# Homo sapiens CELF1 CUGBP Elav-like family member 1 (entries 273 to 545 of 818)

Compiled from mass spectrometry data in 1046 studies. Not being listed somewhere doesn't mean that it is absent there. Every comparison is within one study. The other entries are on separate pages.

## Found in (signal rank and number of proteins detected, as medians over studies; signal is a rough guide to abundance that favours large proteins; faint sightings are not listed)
• NCI-H1568 cells; rank 1900 of 7200 (1 study)
• fibroblasts; rank 1900 of 6800 (5 studies, 1000 to 2100)
• OVSAHO cells; rank 1600 of 5000 (1 study)
• K562 cells; rank 1800 of 6100 (21 studies, middle half 1400 to 2300)
• MKL-1 cells (Homo sapiens with Merkel cell polyomavirus); rank 1400 of 3900 (1 study)
• A549 cells; rank 1800 of 6300 (23 studies, middle half 1300 to 2200)
• SK-MEL-239 cells; rank 1600 of 4700 (1 study)
• pancreatic duct-like organoids; rank 1700 of 5200 (2 studies, 1400 to 2000)
• osteoblasts; rank 2000 of 7100 (1 study)
• MRC-5 cells; rank 1400 of 3500 (1 study)
• MCF10A cells; rank 1700 of 5600 (9 studies, middle half 1300 to 2100)
• stem cell-derived cerebral organoids; rank 1700 of 5600 (1 study)
• HCCLM3 cells; rank 1800 of 5800 (1 study)
• iPSC-derived cortical neurons; rank 1700 of 5500 (2 studies, 900 to 2600)
• ALL-SIL cells; rank 1300 of 3300 (1 study)
• A1847 cells; rank 1600 of 4400 (1 study)
• GP2d cells; rank 1900 of 6200 (1 study)
• PL45 cells; rank 1200 of 2500 (1 study)
• triple-negative breast cancer cells; rank 1100 of 2300 (1 study)
• EBC-1 cells; rank 2000 of 7100 (1 study)
• CuFi-5 cells; rank 1400 of 3700 (1 study)
• OE33 cells; rank 1600 of 4600 (2 studies)
• SK-HEP-1 cells; rank 1400 of 3600 (1 study)
• low-grade serous ovarian carcinoma cell lines; rank 1800 of 5500 (1 study)
• H4 neuroglioma cells; rank 1400 of 3500 (1 study)
• SK-OV-3 cells; rank 1700 of 4800 (3 studies, 1500 to 1800)
• Caco-2 cells; rank 1700 of 4900 (6 studies, 760 to 4500)
• iPS cells; rank 1500 of 3800 (4 studies, 1400 to 1800)
• iPSC-derived neural cells; rank 2200 of 8300 (1 study)
• RH36 cells; rank 1600 of 4300 (1 study)
• KURAMOCHI cells; rank 1700 of 5100 (1 study)
• patient-derived glioblastoma cells; rank 1600 of 4100 (1 study)
• Huh1 cells; rank 1900 of 5900 (2 studies, 1600 to 2200)
• NCI-H2030 cells; rank 1800 of 5600 (2 studies, 1500 to 2200)
• glioblastoma stem cells; rank 1300 of 2900 (2 studies)
• A-498 cells; rank 1800 of 5300 (2 studies, 1600 to 2000)
• HPAF-II cells; rank 1500 of 3800 (2 studies, 1400 to 1600)
• Huh7 cells (Homo sapiens with MERS coronavirus); rank 2000 of 6900 (1 study)
• foreskin fibroblasts; rank 2100 of 7200 (1 study)
• LN-18 cells; rank 1200 of 2300 (1 study)
• iPSC-derived cardiomyocytes; rank 1900 of 6000 (5 studies, 780 to 2300)
• pancreatic tumor; rank 2200 of 8200 (2 studies, 1600 to 2900)
• LM3 cells; rank 1800 of 5300 (1 study)
• Ishikawa cells; rank 1800 of 5400 (2 studies, 1300 to 2300)
• fibroblasts (Homo sapiens with Murine respirovirus); rank 2100 of 7300 (1 study)
• HEK293A cells; rank 1600 of 4400 (1 study)
• HEL cells; rank 1800 of 5500 (1 study)
• A549-ACE2 cells (Homo sapiens with Severe acute respiratory syndrome coronavirus 2); rank 1900 of 5700 (3 studies, 1700 to 2600)
• CCRF-CEM cells; rank 1500 of 3600 (1 study)
• HepG2 cells; rank 1900 of 6200 (19 studies, middle half 1600 to 2100)
• A549-ACE2 cells; rank 1900 of 5700 (3 studies, 1800 to 2600)
• intestinal epithelial cell monolayers; rank 1800 of 5500 (1 study)
• HUVEC; rank 2000 of 6500 (5 studies, 1000 to 2800)
• RPE1 cells; rank 1500 of 3800 (4 studies, 1100 to 2000)
• Ewing sarcoma xenograft tumors (Homo sapiens with Mus musculus); rank 1900 of 5600 (1 study)
• HSB-2 cells; rank 1500 of 3300 (1 study)
• BT12 cells; rank 1200 of 2400 (1 study)
• HPAC cells; rank 1700 of 4300 (2 studies)
• olfactory neuroepithelial cells; rank 1400 of 2900 (1 study)
• hematopoietic stem cells; rank 1500 of 3500 (1 study)
• OMM2.3 cells; rank 1500 of 3300 (1 study)
• MOLT-16 cells; rank 1500 of 3400 (1 study)
• pericytes (Homo sapiens with Human immunodeficiency virus 1 with Severe acute respiratory syndrome coronavirus 2); rank 2100 of 6500 (1 study)
• H1792 cells; rank 1400 of 2900 (1 study)
• A549 cells (Homo sapiens with Severe acute respiratory syndrome coronavirus 2); rank 1700 of 4100 (4 studies, 1500 to 2000)
• COR-L24 cells; rank 2400 of 8500 (1 study)
• BxPC-3 cells; rank 1300 of 2400 (1 study)
• A549-ACE2 cells (Homo sapiens with Severe acute respiratory syndrome-related coronavirus); rank 2000 of 5700 (1 study)
• EA.hy926 cells; rank 2300 of 7900 (2 studies, 1700 to 2900)
• LGG275 astrocytoma cells; rank 1900 of 5300 (1 study)
• SUM159PT cells; rank 2000 of 5600 (5 studies, 770 to 2900)
• HSMM-C3 cells; rank 1700 of 4100 (1 study)
• anterior lens capsule; rank 1900 of 5500 (1 study)
• SK-MEL-28 cells; rank 2200 of 7000 (2 studies, 1500 to 2900)
• dermal fibroblasts; rank 1700 of 4000 (7 studies, 1300 to 2900)
• brain organoids (Homo sapiens with Oropouche virus); rank 1900 of 5200 (1 study)
• liver spheroids; rank 2000 of 5900 (1 study)
• OV231 cells; rank 2300 of 7200 (1 study)
• HFFF2 cells; rank 2200 of 6700 (1 study)
• valve interstitial cells; rank 2300 of 7600 (1 study)
• T-REx-293 cells; rank 2300 of 7100 (2 studies, 1800 to 2700)
• esophagus; rank 2100 of 5900 (2 studies, 1800 to 2300)
• GAMG cells; rank 2200 of 7000 (2 studies, 1900 to 2600)
• cancer-associated fibroblasts; rank 2200 of 6700 (2 studies, 2100 to 2300)
• primary hepatocytes; rank 2000 of 5400 (2 studies, 1800 to 2100)
• LNCaP AI cells; rank 2200 of 6700 (1 study)
• TEX cells; rank 2200 of 6800 (1 study)
• bone marrow mesenchymal stem cells; rank 2000 of 5500 (2 studies, 1600 to 2400)
• UM-UC-3 cells; rank 1800 of 4100 (2 studies, 1700 to 1800)
• pancreatic islets; rank 2100 of 5800 (2 studies, 1800 to 2400)
• HFFF-TERT fibroblasts (Homo sapiens with Vaccinia virus); rank 2300 of 6900 (2 studies, 1700 to 2900)
• MM.1S cells; rank 2100 of 5600 (8 studies, middle half 1600 to 2600)
• choroid plexus organoids; rank 2200 of 6300 (1 study)
• liver sinusoidal endothelial cells; rank 2300 of 6800 (1 study)
• colorectal adenoma; rank 2200 of 6300 (2 studies, 1200 to 3100)
• WM239A cells; rank 2300 of 7200 (1 study)
• pancreas; rank 2200 of 6200 (3 studies, 2100 to 4100)
• Hs 766T cells; rank 1400 of 2700 (1 study)
• ARPE-19 cells; rank 2300 of 6600 (2 studies, 1500 to 3000)
• vertebra bone marrow; rank 2100 of 5400 (1 study)
• HFFF-TERT fibroblasts; rank 2300 of 6900 (2 studies, 1800 to 2900)
• naive pluripotent stem cells; rank 1800 of 4300 (1 study)
• cardiac microtissue; rank 1600 of 3300 (1 study)
• pericytes (Homo sapiens with Severe acute respiratory syndrome coronavirus 2); rank 2300 of 6500 (1 study)
• H1688 cells; rank 1300 of 2200 (1 study)
• rectal cancer; rank 1800 of 4000 (1 study)
• UT-7 cells; rank 2100 of 5900 (1 study)
• AMO-1 cells; rank 1800 of 3900 (2 studies, 1500 to 2100)
• MO3.13 cells; rank 1400 of 2400 (2 studies, 1100 to 1700)
• head and neck squamous cell carcinoma tumor; rank 2700 of 9200 (1 study)
• pelvis bone marrow; rank 2100 of 5500 (1 study)
• ECRF24 cells; rank 1600 of 3300 (1 study)
• SaOS-2 cells; rank 2400 of 7000 (1 study)
• stem cell-derived cardiomyocyte aggregates; rank 1800 of 4000 (1 study)
• CHLA-266 cells; rank 1500 of 2700 (1 study)
• PeTa cells; rank 1700 of 3700 (1 study)
• MEG-01 cells; rank 2400 of 7300 (2 studies, 1200 to 3700)
• UMRC-2 cells; rank 1400 of 2400 (1 study)
• T cells; rank 1800 of 3900 (4 studies, 1700 to 2300)
• lung; rank 2400 of 7300 (4 studies, 1900 to 2600)
• retinal pigment epithelium; rank 2400 of 7100 (1 study)
• UPMM3 cells; rank 1600 of 3200 (1 study)
• iPSC-derived microglia; rank 2400 of 6700 (2 studies, 2300 to 2400)
• meibomian gland carcinoma cells; rank 1800 of 3800 (1 study)
• SNU-423 cells; rank 2300 of 6600 (1 study)
• SUIT-2 cells; rank 1400 of 2500 (1 study)
• LX-2 cells; rank 2500 of 7300 (2 studies, 1500 to 3500)
• RD cells; rank 2500 of 7700 (2 studies, 2400 to 2700)
• PSN1 cells; rank 2700 of 8900 (1 study)
• HGEK-16 gingival keratinocytes (Homo sapiens with Aggregatibacter actinomycetemcomitans); rank 1700 of 3300 (1 study)
• PC-3 and PC-3M cells; rank 1500 of 2600 (1 study)
• bronchial epithelial cells; rank 2100 of 5500 (1 study)
• bronchial epithelial cells (Homo sapiens with Severe acute respiratory syndrome coronavirus 2); rank 2100 of 5400 (1 study)
• skin fibroblasts; rank 1900 of 4300 (6 studies, 1400 to 2300)
• hESC-derived organoids; rank 2500 of 7200 (1 study)
• TT cells; rank 2600 of 8100 (1 study)
• internal thoracic artery endothelial cells; rank 1600 of 3000 (1 study)
• MOLT-4 cells; rank 2200 of 5600 (2 studies, 1600 to 2800)
• BEAS-2B cells; rank 2100 of 5100 (2 studies, 1400 to 2800)
• mesenchymal stem cells; rank 2300 of 6300 (3 studies, 2200 to 2700)
• MDA-MB-415 cells; rank 1900 of 4000 (1 study)
• KBM-7 cells; rank 2500 of 7500 (1 study)
• SU-DIPGXIII cells; rank 1500 of 2600 (1 study)
• UPMD2 cells; rank 1700 of 3200 (1 study)
• SCaBER cells; rank 2200 of 5400 (1 study)
• myospheres; rank 1500 of 2500 (1 study)
• iPSC-derived macrophages; rank 2500 of 7200 (2 studies, 2400 to 2600)
• thoracic aorta; rank 2400 of 6800 (1 study)
• urothelial tumor cells; rank 1800 of 3700 (1 study)
• GSC456 glioblastoma stem cells; rank 2500 of 7000 (1 study)
• MCF7 and T47D cells; rank 2600 of 7400 (1 study)
• monocyte-derived macrophages; rank 2300 of 5800 (5 studies, 1100 to 3800)
• chronic lymphocytic leukemia cells; rank 1900 of 4000 (2 studies, 1500 to 2300)
• HGEK-16 gingival keratinocytes (Homo sapiens with Aggregatibacter aphrophilus); rank 1700 of 3300 (1 study)
• Expi293F cells; rank 1800 of 3400 (1 study)
• NCH82 cells; rank 1500 of 2600 (1 study)
• iPSC-derived astrocytes; rank 2500 of 6800 (4 studies, 950 to 3300)
• SK-BR-3 cells; rank 2000 of 4400 (2 studies, 1900 to 2100)
• jejunal mucosa; rank 2400 of 6400 (1 study)
• dermal microvascular endothelial cells; rank 2500 of 6700 (2 studies, 1700 to 3300)
• VM-Cub-1 cells; rank 1500 of 2400 (1 study)
• Mono-Mac-6 cells; rank 2400 of 6000 (1 study)
• neuroepithelial stem cells; rank 1700 of 3200 (1 study)
• OKF6/TERT1 cells; rank 2000 of 4100 (1 study)
• cardiac organoids; rank 2200 of 5200 (2 studies, 1900 to 2500)
• MUTZ-3 cells; rank 2000 of 4200 (1 study)
• H1944 cells; rank 1600 of 2700 (1 study)
• RD cells (Homo sapiens with Enterovirus A71); rank 1600 of 2600 (1 study)
• Caki-2 cells; rank 1800 of 3300 (1 study)
• umbilical vein endothelial cells; rank 2300 of 5600 (4 studies, 1000 to 3300)
• Huh7 xenograft tumor (Homo sapiens with Mus musculus); rank 2100 of 4400 (1 study)
• OE19 cells; rank 1800 of 3200 (1 study)
• UPMM2 cells; rank 1700 of 3000 (1 study)
• brain microvascular endothelial cells; rank 2300 of 5100 (4 studies, 1900 to 4500)
• Kasumi-1 cells; rank 2300 of 5200 (2 studies, 1800 to 2700)
• bronchial epithelial cells (Homo sapiens with Severe acute respiratory syndrome-related coronavirus); rank 2300 of 5400 (1 study)
• HPDE cells; rank 1600 of 2500 (1 study)
• PEO1 cells; rank 2500 of 6300 (1 study)
• skin organoid epidermis; rank 2700 of 7100 (1 study)
• transplanted colon organoids; rank 2200 of 4700 (1 study)
• SNU-C5 cells (Homo sapiens with Escherichia coli); rank 3100 of 9100 (1 study)
• kidney organoids; rank 2000 of 3800 (2 studies, 1600 to 2400)
• NCI-H838 cells; rank 1800 of 3100 (1 study)
• MV4-11 cells; rank 2600 of 6700 (5 studies, 1600 to 3700)
• intestinal organoid monolayers (Homo sapiens with microbial community); rank 2600 of 6300 (1 study)
• activated CD4+ T cells; rank 1900 of 3400 (1 study)
• kidney tubular epithelial cells; rank 3100 of 9200 (1 study)
• craniopharyngioma; rank 1900 of 3600 (1 study)
• SNU-C5 cells; rank 2900 of 8000 (1 study)
• CD4+ CAR-T cells; rank 2300 of 5100 (1 study)
• MOLM-13 cells; rank 2500 of 5800 (3 studies, 2000 to 3700)
• C3A cells; rank 1900 of 3400 (1 study)
• 2102Ep cells; rank 1800 of 3200 (1 study)
• occipital cortex; rank 2000 of 3800 (1 study)
• colon goblet cells; rank 2700 of 6800 (1 study)
• SiHa cells (Homo sapiens with Human papillomavirus type 16); rank 2100 of 3900 (1 study)
• ChiPS4 cells; rank 2000 of 3900 (1 study)
• peripheral blood leukocytes; rank 2100 of 4100 (1 study)
• breast; rank 2700 of 6600 (2 studies, 2000 to 3400)
• bone marrow mesenchymal stromal cells; rank 2300 of 4800 (2 studies, 1600 to 3000)
• HGEK-16 gingival keratinocytes (Homo sapiens with Aggregatibacter aphrophilus with Aggregatibacter actinomycetemcomitans); rank 1900 of 3300 (1 study)
• pelvis; rank 2500 of 5400 (1 study)
• HFFF-TERT fibroblasts (Homo sapiens with human cytomegalovirus); rank 2500 of 5800 (1 study)
• ReN-derived astrocytes; rank 1600 of 2300 (1 study)
• podocytes; rank 1800 of 2900 (1 study)
• cerebral cortex; rank 2500 of 5600 (3 studies, 1100 to 4100)
• CFPAC-1 cells; rank 1600 of 2300 (1 study)
• memory T cells; rank 2500 of 5500 (1 study)
• VCaP cells; rank 2600 of 6300 (2 studies, 2600 to 2700)
• U937 cells; rank 2800 of 6800 (2 studies, 2700 to 2800)
• coronary artery smooth muscle cells; rank 2100 of 4000 (1 study)
• HL-60 cells; rank 2500 of 5500 (4 studies, 1900 to 3400)
• U1 cells (Homo sapiens with Human immunodeficiency virus 1); rank 2700 of 6400 (1 study)
• THP-1 cells (Homo sapiens with Semliki Forest virus); rank 2400 of 4900 (1 study)
• CD8+ T cells; rank 1800 of 2900 (1 study)
• A549 cells (Homo sapiens with Influenza B virus); rank 2500 of 5300 (1 study)
• bone marrow plasma cells; rank 2600 of 5900 (1 study)
• Burkitt lymphoma tumor; rank 2400 of 4900 (1 study)
• SD-1 cells; rank 2600 of 5700 (1 study)
• KGN cells; rank 2200 of 4100 (3 studies, 1400 to 2800)
• OCI cells; rank 1800 of 2900 (1 study)
• RCC4 cells; rank 2700 of 6300 (1 study)
• HMEC-1 cells; rank 2000 of 3300 (1 study)
• colorectal tumor; rank 2700 of 6100 (3 studies, 2500 to 2700)
• HFF-1 cells; rank 2300 of 4700 (4 studies, 1400 to 2900)
• urothelial tumoroids; rank 2100 of 3800 (1 study)
• granulosa cells; rank 2200 of 4000 (4 studies, 1400 to 2300)
• nasal epithelium ALI culture; rank 2300 of 4300 (1 study)
• nasal epithelium ALI culture (Homo sapiens with Severe acute respiratory syndrome coronavirus 2); rank 2300 of 4300 (1 study)
• naive T cells; rank 2600 of 5400 (1 study)
• gingival fibroblasts (Homo sapiens with Human alphaherpesvirus 1); rank 2500 of 5200 (1 study)
• BT40 cells; rank 2400 of 4600 (1 study)
• bone marrow mesenchymal progenitor cells; rank 2100 of 3500 (1 study)
• kidney cortex; rank 2800 of 6200 (1 study)
• lymphoma cell lines; rank 3400 of 9100 (1 study)
• JHOC-5 cells; rank 2900 of 6900 (2 studies, 1500 to 4300)
• HMy2.C1R cells; rank 3100 of 7700 (1 study)
• prostate cancer organoids; rank 3000 of 7100 (1 study)
• CD8+ CAR-T cells; rank 2800 of 6400 (1 study)
• ovarian clear cell carcinoma cells; rank 2800 of 6100 (1 study)
• kidney; rank 2600 of 5400 (2 studies, 1700 to 3500)
• iPSC-derived cardioids; rank 2400 of 4600 (1 study)
• melanoma; rank 3000 of 7300 (3 studies, 1000 to 5000)
• HGEK-16 gingival keratinocytes; rank 2000 of 3100 (1 study)
• monocyte-derived mature dendritic cells (Homo sapiens with Human alphaherpesvirus 1); rank 2200 of 3900 (1 study)
• metastatic pancreatic ductal adenocarcinoma tumor; rank 3000 of 7000 (1 study)
• BeWo b30 cells; rank 2200 of 4000 (1 study)
• HFF-1 cells (Homo sapiens with Monkeypox virus); rank 2000 of 3000 (1 study)
• testis; rank 2700 of 5700 (1 study)
• mesangial cells; rank 3000 of 6800 (1 study)
• kidney tubulointerstitium; rank 3000 of 6800 (1 study)
• liver metastasis; rank 3000 of 7000 (1 study)
• monocyte-derived mature dendritic cells; rank 2300 of 3900 (1 study)
• HepAD38 cells; rank 2400 of 4400 (1 study)
• amniotic fluid cells; rank 1900 of 2700 (1 study)
• skin; rank 2600 of 5200 (3 studies, 2600 to 3100)
• cultured adipocytes; rank 2800 of 6000 (1 study)
• NB1 cells; rank 3300 of 8300 (2 studies, 2500 to 4200)
• astrocytes; rank 2700 of 5600 (1 study)
• MM6 cells; rank 2800 of 5900 (1 study)
• PLB-985 cells; rank 2800 of 5900 (1 study)
• middle temporal gyrus; rank 2100 of 3200 (1 study)
• peripheral blood leukemia cells; rank 2800 of 5600 (3 studies, 2700 to 2900)
• circulating osteoprogenitor cells; rank 2000 of 2900 (1 study)
• astrocytes (Homo sapiens with Human immunodeficiency virus 1 with Severe acute respiratory syndrome coronavirus 2); rank 2800 of 5600 (1 study)
• pleura; rank 2800 of 5500 (1 study)
• H4 cells; rank 2700 of 5100 (1 study)
• placenta barrier model; rank 3100 of 7000 (1 study)
• CD4+CCR6+ T cells; rank 2600 of 5000 (1 study)
• skull bone marrow; rank 2500 of 4300 (1 study)
• induced regulatory T cells; rank 2200 of 3500 (1 study)
• hepatocyte-like cells; rank 2100 of 3300 (1 study)
• low-grade serous ovarian cancer cells; rank 2200 of 3400 (1 study)